Danio rerio rrp12 – RRP12-like protein

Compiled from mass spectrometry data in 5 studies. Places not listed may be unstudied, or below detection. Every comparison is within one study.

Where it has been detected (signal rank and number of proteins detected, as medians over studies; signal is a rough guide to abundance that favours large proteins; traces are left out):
• gastrointestinal tract | no. 720 of 1700 (1 study)
• liver | no. 2300 of 5200 (1 study)
• larva | no. 3100 of 6000 (1 study)
• PAC2 cells | no. 3500 of 6400 (1 study)
• larval trunk | no. 3900 of 5700 (1 study)